## APBB1 Amyloid beta precursor protein binding family B member 1, Homo sapiens [O00213]

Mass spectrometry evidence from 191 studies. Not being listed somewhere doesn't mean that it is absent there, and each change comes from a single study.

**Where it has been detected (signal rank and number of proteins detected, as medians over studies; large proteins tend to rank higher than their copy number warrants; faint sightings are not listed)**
- SK-MEL-239 cells — #990 of 4700 (1 study)
- SK-MEL-28 cells — #2000 of 11000 (1 study)
- MNT-1 cells — #1800 of 5800 (2 studies, 1600 to 2000)
- CA1 region of hippocampus — #1800 of 5300 (1 study)
- temporal cortex — #1700 of 4800 (2 studies, 1400 to 2100)
- premotor cortex — #1600 of 3700 (1 study)
- mammary xenograft tumor (Homo sapiens with Mus musculus) — #2500 of 8100 (1 study)
- HEK293A cells — #2000 of 4400 (1 study)
- entorhinal cortex — #2300 of 4800 (1 study)
- cortical organoids — #2600 of 6100 (1 study)
- cerebellum — #2000 of 3500 (2 studies, 1800 to 2100)
- COR-L24 cells — #3100 of 8500 (1 study)
- perirhinal cortex — #2400 of 4900 (1 study)
- hippocampus — #2500 of 5000 (2 studies, 2400 to 2500)
- prefrontal cortex — #3200 of 8500 (1 study)
- 1321N1 cells — #3600 of 11000 (1 study)
- HMC3 cells — #3200 of 8200 (1 study)
- hippocampal graft (Homo sapiens with Mus musculus) — #3200 of 7600 (1 study)
- MAST109 cells — #3500 of 8700 (1 study)
- iPSC-derived midbrain dopaminergic neurons — #3100 of 6800 (2 studies, 2600 to 3700)
- pancreatic islets — #3200 of 6900 (1 study)
- iPSC-derived cardiomyocytes — #3600 of 8600 (2 studies, 3400 to 3800)
- iPSC-derived cortical neurons — #2900 of 5500 (2 studies, 2300 to 3500)
- iPSC-derived dopaminergic neurons — #3700 of 8800 (1 study)
- heart left ventricle — #3300 of 6800 (2 studies, 2900 to 3700)
- PC-3 cells — #3800 of 9000 (1 study)
- frontal cortex — #2300 of 3300 (1 study)
- iPSC-derived neuronal cells — #3500 of 7600 (1 study)
- white matter — #3400 of 6900 (1 study)
- iPSC-derived neurons — #3700 of 8100 (3 studies, 3000 to 4600)
- HFFF-TERT fibroblasts (Homo sapiens with human cytomegalovirus) — #3200 of 5800 (1 study)
- cerebral cortex — #3200 of 5600 (3 studies, 2500 to 4400)
- substantia nigra — #3000 of 5000 (2 studies)
- KCNR cells — #4000 of 8700 (1 study)
- OCI-AML2 cells — #3100 of 5200 (2 studies, 2200 to 3900)
- naive T cells — #3200 of 5400 (1 study)
- cerebral organoids — #3700 of 7200 (4 studies, 3300 to 4200)
- dermal fibroblasts — #3500 of 6400 (3 studies, 3000 to 5200)
- Mast97 cells — #4100 of 8700 (1 study)
- medulloblastoma tumor — #4000 of 8300 (1 study)
- T24 cells — #3900 of 7700 (2 studies, 3400 to 4300)
- medulloblastoma — #3900 of 7700 (2 studies, 3900 to 4000)
- melanoma cells — #3900 of 7400 (1 study)
- embryonic stem cells — #4200 of 8400 (2 studies, 3600 to 4800)
- aortic smooth muscle cells — #3300 of 5300 (1 study)
- OVCAR-8 cells — #3600 of 6000 (1 study)
- high-grade glioma — #3100 of 4600 (1 study)
- brain — #3500 of 5700 (2 studies, 3100 to 3900)
- HEK293T cells — #4000 of 7200 (17 studies, middle half 3600 to 4300)
- Huh7 cells — #4800 of 10000 (2 studies, 3200 to 6400)
- iPSC-derived cardiac cells — #3900 of 6800 (1 study)
- HAP1 cells — #4000 of 7100 (9 studies, middle half 3800 to 4400)
- midbrain organoids — #3800 of 6300 (1 study)
- QBI-293 cells — #4100 of 7000 (1 study)
- SH-SY5Y cells — #4500 of 8400 (7 studies, 3700 to 5400)
- U2OS cells — #4200 of 7400 (7 studies, 2900 to 4900)
- SK-N-BE(2) cells — #4300 of 7600 (1 study)
- LM2 cells — #4200 of 7400 (1 study)
- induced neurons — #4400 of 7600 (3 studies, 3300 to 4900)
- iPSC-derived astrocytes — #4200 of 6900 (2 studies, 4000 to 4400)
- GSC456 glioblastoma stem cells — #4200 of 7000 (1 study)
- hTERT RPE-1 cells — #4600 of 7800 (2 studies, 4300 to 4800)
- HEK293 cells — #4600 of 7900 (16 studies, middle half 4200 to 5100)
- NCI-H929 cells — #4800 of 8500 (1 study)
- NCI-H660 cells — #5100 of 9500 (1 study)
- iPSC-derived astrocytes (Homo sapiens with JC polyomavirus) — #4700 of 7600 (1 study)
- Flp-In 293 cells — #4700 of 7700 (1 study)
- retinal pigment epithelium — #4500 of 7100 (1 study)
- KYSE-270 cells — #4900 of 8300 (1 study)
- HT-1080 cells — #4900 of 8200 (1 study)
- HEK293 Flp-In cells — #5000 of 8400 (1 study)
- A549 cells — #5000 of 8100 (3 studies, 2400 to 6300)
- BJ-5ta cells — #4500 of 6400 (1 study)
- PSN1 cells — #5300 of 8900 (1 study)
- GAMG cells — #4800 of 7000 (2 studies, 4600 to 4900)
- induced pluripotent stem cells — #5100 of 7900 (8 studies, middle half 4300 to 5200)
- cholangiocytes — #5000 of 7500 (1 study)
- mesangial cells — #4800 of 6800 (1 study)
- T-REx-293 cells — #5500 of 8900 (1 study)
- VCaP cells — #4900 of 7100 (1 study)
- iPSC-derived neural cells — #5400 of 8300 (1 study)
- TT cells — #5400 of 8100 (1 study)
- lentoid bodies — #5700 of 8700 (1 study)
- endothelial colony forming cells — #5700 of 8300 (1 study)
- embryoid bodies — #6400 of 9500 (1 study)
- Merkel cell carcinoma xenograft tumor (Homo sapiens with Mus musculus) — #7200 of 11000 (1 study)
- MDA-MB-468 cells — #7300 of 11000 (1 study)

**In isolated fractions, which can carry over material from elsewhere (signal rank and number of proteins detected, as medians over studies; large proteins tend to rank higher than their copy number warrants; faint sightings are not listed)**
- brain white matter, myelin — #990 of 4600 (1 study)
- angular gyrus, sarkosyl-insoluble fraction — #1700 of 7500 (1 study)

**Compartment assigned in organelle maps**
- cytosol — U2OS cells, HEK293 cells, SGBS preadipocytes, CFBE41o- cells
- cytosol, including cytoskeleton — HCC827 cells, U251 cells

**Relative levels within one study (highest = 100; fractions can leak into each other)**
- bone cancer cell lines 100, pleura cancer cell lines 88, central nervous system cancer cell lines 83, soft tissue cancer cell lines 76, down to biliary tract cancer cell lines 9
- BT-549 cells 100, HCC1569 cells 82, HCC1187 cells 38, HCC1937 cells 31, down to HCC70 cells 17
- HCC1143 cells 100, MDA-MB-157 cells 89, HCC38 cells 55, SUM149PT cells 36, down to CAL-51 cells 17
- BT-549 cells 100, HCC1599 cells 55, MDA-MB-231 cells 46, HCC1937 cells 44, down to MDA-MB-468 cells 28
- G-361 cells 100, SK-MEL-1 cells 67, SH-4 cells 39, RPMI-7951 cells 30, down to SK-MEL-3 cells 23
- TALL-104 cells 100, HPB-ALL cells 73, COG-LL-317 cells 52, P12-ICHIKAWA cells 45, down to SUP-B15 cells 3
- COR-L24 cells 100, KYSE-270 cells 29, TT cells 22, SU.86.86 cells 10
- HEK293T cells 100, SK-N-AS cells 44, CAL-33 cells 24, Jurkat cells 23
- HEK293T cells 100, U2OS cells 73, RPE1 cells 60, HCT116 cells 22

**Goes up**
- human A549 lung adenocarcinoma cells | bleomycin (60 ug/mL, 72 h) vs DMSO control | 1.7-fold (n=5)
- human cerebral organoids derived from stem cells | day 70 vs day 0 of differentiation | 2.3-fold (n=4)
- human cerebral organoids derived from stem cells | day 120 vs day 0 of differentiation | 2.4-fold (n=4)
- 10-week cortical organoids differentiated from human induced pluripotent stem cells vs human induced pluripotent stem cells (UCLiOO017-A-1 line) | cortical organoids (IDMA medium) vs undifferentiated iPSCs | 2-fold (n=3)
- extracellular vesicles from human HEK-293T cells | TSPAN3 overexpression vs CD63 overexpression | 1.5-fold (n=3)
- lysosomes purified from human HEK293T cells | LYSET knockout vs wild type | 3.7-fold (n=3)
- human HFFF-TERT fibroblasts | MG132 (from 2 h after infection) vs no MG132, in vaccinia virus infection at 12 h | 1.5-fold (n=3)
- induced hepatocytes differentiated from human iPSCs in culture vs human induced pluripotent stem cells | induced hepatocytes vs iPSCs, both control | 1.7-fold (n=5)
- H9 human embryonic stem cells differentiating into induced neurons by NGN2 induction | day 8 vs day 0 of neuronal differentiation | 1.5-fold (n=2)
- H9 human embryonic stem cells differentiating into induced neurons by NGN2 induction | day 10 vs day 0 of neuronal differentiation | 1.5-fold (n=2)
- H9 human embryonic stem cells differentiating into induced neurons by NGN2 induction | day 12 vs day 0 of neuronal differentiation | 1.4-fold (n=2)
- human iPSC-derived NGN2-induced glial-free excitatory neurons (igNeurons) differentiated from iPSCs | 9 days of differentiation vs undifferentiated iPSCs | 4.3-fold (n=3)
- human iPSC-derived NGN2-induced glial-free excitatory neurons (igNeurons) differentiated from iPSCs | day 15 vs day 9 of differentiation | 1.6-fold (n=3)
- human iPSC-derived NGN2-induced glial-free excitatory neurons (igNeurons) differentiated from iPSCs | day 40 neurons vs undifferentiated iPSCs | 18-fold (n=3)
- human KOLF2.1J iPSCs differentiated into neurons in culture | day 21 of neuronal differentiation vs undifferentiated iPSCs | 1.7-fold (n=5)
- human KOLF2.1J iPSCs differentiated into neurons in culture | day 28 of neuronal differentiation vs undifferentiated iPSCs | 1.8-fold (n=5)
- human ReNcell neural stem cells differentiated into neurons | day 3 vs day 0 of neuronal induction, 2D culture | 2-fold (n=2)
- human ReNcell neural stem cells differentiated into neurons | day 8 vs day 0 of neuronal induction, 2D culture | 1.8-fold (n=2)
- human ReNcell neural stem cells differentiated into neurons | day 18 vs day 0 of neuronal induction, 2D culture | 2.2-fold (n=2)
- human ReNcell neural stem cells differentiated into neurons | day 3 vs day 0 of neuronal induction, 3D culture | 1.4-fold (n=2); this study has 2 more such comparisons
- human SH-SY5Y neuroblastoma cells | retinoic acid in 10% FBS for 6 days vs undifferentiated | 4.2-fold (n=3)
- human SH-SY5Y neuroblastoma cells | retinoic acid then retinoic acid plus TPA in 10% FBS for 6 days vs undifferentiated | 7.1-fold (n=3)
- human SH-SY5Y neuroblastoma cells | retinoic acid in 3% FBS for 6 days vs undifferentiated | 6.2-fold (n=3)
- human SH-SY5Y neuroblastoma cells | retinoic acid then retinoic acid plus TPA in 3% FBS for 6 days vs undifferentiated | 6.2-fold (n=3)
- human UM-Chor1 chordoma cells expressing Cas9 | TBXT-inhibiting DARPin D4 vs control DARPin E3_5, both with non-targeting sgRNA | 1.5-fold (n=3)

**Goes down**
- brain organoids derived from human induced pluripotent stem cells | prototypic OROV BeAn infection vs mock | 1.9-fold (n=3)
- brain organoids derived from human induced pluripotent stem cells | novel reassortant OROV infection vs mock | 2.3-fold (n=3)
- cultured human cells (FamB set) | Torin plus ATR inhibitor vs Torin alone | 1.4-fold (n=4)
- human HCT116 cells with auxin-inducible degron-tagged UPF1 | auxin-induced UPF1 depletion (18 h) vs DMSO | 1.5-fold (n=5)
- human HCT116 cells with auxin-inducible degron-tagged UPF1 | auxin-induced UPF1 depletion (24 h) vs DMSO | 1.7-fold (n=4)
- human HEK293 Flp-In T-REx cells | ATP5MG-tFT expression vs no fusion protein | quantified only in no fusion (n=4)
- human HEK293 wild-type cells | hypoxia (1% O2, 1 week) vs normoxia (21% O2) | 1.9-fold (n=3)
- human HEK293T cells | cysteine-free medium vs complete medium (24 h) | 1.7-fold (n=4)
- human Hep3B hepatoma cells with endogenous PNPLA3 (HiBiT-tagged) | PNPLA3-I148M vs wild-type PNPLA3 | 1.4-fold (n=8)
- proliferative early-passage human IMR90 lung fibroblasts | DMAG-17 (3 days) vs untreated | 1.7-fold (n=3)
- human iPSC-derived (KOLF2.1J) neurons differentiated for 21 days | HSV-1 (MOI 0.1, 5 days) vs mock infection | 2.7-fold (n=3)
- human iPSC-derived (KOLF2.1J) neurons differentiated for 21 days | HSV-1 (MOI 1, 5 days) vs mock infection | 2.2-fold (n=3)
- human MDA-MB-231 breast cancer cells | WEHI-092 (10 µM, 24 h) vs DMSO | 2.2-fold (n=5)
- human MDA-MB-231 breast cancer cells | WEHI-092 (6 h) vs DMSO | 2.2-fold (n=5)
- human MDA-MB-231 breast cancer cells | WEHI-092 (24 h) vs DMSO | 2.2-fold (n=5)
- human OMM2.5 uveal melanoma cells expressing Cas9 with a doxycycline-inducible CDS2 sgRNA | doxycycline-induced CDS2 knockout vs DMSO vehicle | 1.6-fold (n=3)
- human PC3 cells | compound T (48 h) vs DMSO | 2.2-fold (n=3)
- human POE Ewing sarcoma cells with doxycycline-inducible EWSR1-FLI1 shRNA | doxycycline-induced EWSR1-FLI1 knockdown vs untreated | 1.5-fold (n=3)

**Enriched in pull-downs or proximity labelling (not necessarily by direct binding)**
- PhastID proximity-labeling streptavidin pull-downs from human A549 cells | KRAS G12V PhastID pull-down vs no-bait control | 3-fold (n=3)
- streptavidin pull-downs of biotinylated proteins from CD9-knockout human A549 lung epithelial cells | CD9-TurboID vs cytosolic TurboID, 30 min biotin | 2.2-fold (n=3)
- streptavidin pull-downs of biotinylated proteins from CD9-knockout human A549 lung epithelial cells | CD9-TurboID vs cytosolic TurboID, 60 min biotin | 2.8-fold (n=3)
- streptavidin pull-downs of biotinylated proteins from CD9-knockout human A549 lung epithelial cells | CD9-TurboID vs cytosolic TurboID, 240 min biotin | 3-fold (n=3)
- streptavidin pull-downs of biotinylated proteins from human cells expressing TurboID constructs | TurboID-KCNK3 pull-down vs YFP or empty-vector control | quantified only in TurboID-KCNK3 (n=4)
- streptavidin pull-downs of biotinylated proteins from human HAP1 cells | TurboID-PARP7 pull-down vs parental cells without TurboID | quantified only in TurboID-PARP7 (n=3)
- streptavidin pull-downs of biotinylated proteins from human HEK293 Flp-In T-REx cells carrying BirA*-FLAG-HDLBP | BirA*-FLAG-HDLBP induced (doxycycline) vs uninduced, both with biotin | quantified only in HDLBP BioID (n=2)
- anti-FLAG pull-downs from human Flp-In T-REx HEK293 cells inducibly expressing V5-FLAG-tagged GCase or empty vector | wild-type GCase pull-down vs empty vector control | 6.7-fold (n=2)
- anti-FLAG pull-downs from human Flp-In T-REx HEK293 cells inducibly expressing V5-FLAG-tagged GCase or empty vector | E326K GCase pull-down vs empty vector control | 6-fold (n=2)
- anti-FLAG pull-downs from human Flp-In T-REx HEK293 cells inducibly expressing V5-FLAG-tagged GCase or empty vector | L444P GCase pull-down vs empty vector control | 4.6-fold (n=2)
- streptavidin pull-downs of biotinylated proteins from human HEK293 Flp-In T-REx cells expressing FLAG-TurboID constructs | RNPS1 RRM-TurboID vs NLS-TurboID control | quantified only in RNPS1 RRM (n=4)
- streptavidin pull-downs of biotinylated proteins from human Flp-In T-REx HEK293 cells | TurboID-SCAPER pull-down vs untagged cells, both with combretastatin A4 | quantified only in SCAPER CA4 (n=2)
- streptavidin pull-downs of biotinylated proteins from human HEK293 DPP9 knockout Flp-In T-REx cells | HA-miniTurboID-DPP9 pull-down vs DPP9 knockout cells without bait | quantified only in mTB-DPP9 bait (n=3)
- streptavidin pull-downs of biotinylated proteins from human HEK293 DPP9 knockout Flp-In T-REx cells | HA-miniTurboID-DPP9 S730A pull-down vs cells without bait, both with thapsigargin | quantified only in mTB-DPP9 S730A bait (n=2)
- streptavidin pull-downs of biotinylated proteins from human Flp-In T-REx 293 cells expressing TurboID fusions | TurboID-TMEM192 vs cytosolic TurboID-NES, both after starvation and replenishment | 5.2-fold (n=3)
- Strep affinity pull-downs from human HEK293T cells | TwinStrep-AMPK alpha1 pull-down vs vector control pull-down | 20-fold (n=3)
- anti-GFP pull-downs from human HEK293T cells transiently expressing GFP-fusion proteins | GFP-TRIB3 pull-down vs GFP alone | 7.8-fold (n=3)
- anti-GFP pull-downs from human HEK293T cells transiently expressing GFP-fusion proteins | GFP-TRIB3 N-terminal deletion pull-down vs GFP alone | 7.6-fold (n=3)
- anti-GFP pull-downs from human HEK293T cells transiently expressing GFP-fusion proteins | GFP-TRIB3 C-terminal deletion pull-down vs GFP alone | 8.7-fold (n=3)
- streptavidin pull-downs of biotinylated proteins from human HEK293T cells expressing BioID-Myc constructs | BioID-Myc-EYA4 pull-down vs BioID-Myc alone | 2.9-fold (n=4)
- streptavidin pull-downs of biotinylated proteins from human HEK293T cells expressing miniTurbo fusions | ZNF746 miniTurbo pull-down (DMSO) vs NLS-miniTurbo control | 2.7-fold (n=3)
- streptavidin pull-downs of biotinylated proteins from human HEK-293T cells transduced with lentiviral constructs | TurboID::SQSTM1 pull-down vs TurboID alone | 6.8-fold (n=4)
- streptavidin BioID pull-downs from human LX-2 hepatic stellate cells | BirA-TAZ pull-down vs BirA empty | quantified only in BirA-TAZ (n=3)

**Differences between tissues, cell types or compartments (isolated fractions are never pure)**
- Homo sapiens CD4+ T cells | nucleus vs cytosol, resting cells | 3.6-fold lower (n=3)
- Homo sapiens CD4+ T cells | membrane/organelle fraction vs cytosol, resting cells | 2.3-fold lower (n=3)
- human neural stem cells | nucleus vs whole cell input | 1.8-fold lower (n=4)
- human neural stem cells | nucleus vs cytosol | 2-fold lower (n=4)
- Homo sapiens | islets vs exocrine tissue, non-pregnant | 3.7-fold higher (n=6)

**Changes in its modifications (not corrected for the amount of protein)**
- S517 phosphorylation (O00213): human cardiac myocytes (HCM) in culture | 10% serum (10 min) vs untreated | 3.5-fold lower (n=4)
- S699 phosphorylation (O00213): human cardiac myocytes (HCM) in culture | 10% serum (10 min) vs untreated | 3.8-fold lower (n=4)
- S699 phosphorylation (O00213): human ML-1 cells | 10% serum (10 min) vs untreated | 4.1-fold lower (n=4)